Rbm24 RNA-binding protein 24, Mus musculus

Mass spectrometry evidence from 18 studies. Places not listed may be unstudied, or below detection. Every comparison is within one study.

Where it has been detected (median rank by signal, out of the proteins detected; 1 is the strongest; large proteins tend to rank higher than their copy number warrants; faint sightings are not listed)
* muscle stem cells; no. 1400 of 6900 (1 study)
* lens fiber cells; no. 1300 of 2300 (1 study)
* heart; no. 1900 of 4800 (8 studies, middle half 1200 to 2200)
* tibialis anterior muscle; no. 1600 of 3000 (1 study)
* C2C12 myotubes; no. 2100 of 4700 (2 studies, 1200 to 3000)
* full-grown oocytes; no. 2500 of 4200 (1 study)
* soleus muscle; no. 2800 of 4800 (1 study)
* MH22a cells; no. 3900 of 6300 (1 study)
* thoracic aorta; no. 5000 of 7900 (1 study)

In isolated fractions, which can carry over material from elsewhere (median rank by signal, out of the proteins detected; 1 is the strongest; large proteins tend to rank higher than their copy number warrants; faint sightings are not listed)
* heart, decellularized extracellular matrix; no. 590 of 2600 (1 study)

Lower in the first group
* oocyte-like cells (mini-oocytes) induced in culture from mouse embryonic stem cells vs fully grown oocytes collected from ovaries of mice | 4F mini-oocytes (day 21) vs in vivo fully grown oocytes | 3.7-fold (n=3)
* oocyte-like cells (mini-oocytes) induced in culture from mouse embryonic stem cells vs fully grown oocytes collected from ovaries of mice | 8F mini-oocytes (day 21) vs in vivo fully grown oocytes | 2.4-fold (n=3)